# Hordeum vulgare A0A287Q8Y3 – Cysteine synthase

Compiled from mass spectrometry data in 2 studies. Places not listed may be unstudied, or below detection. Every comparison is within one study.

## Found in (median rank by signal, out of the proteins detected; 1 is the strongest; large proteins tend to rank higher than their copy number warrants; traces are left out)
- root	#200 of 1900 (1 study)
- root tip	#500 of 3900 (1 study)
- shoot	#390 of 1800 (1 study)

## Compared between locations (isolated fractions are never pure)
- shoot vs root, untreated — Hordeum vulgare — 1.9x lower (n=3)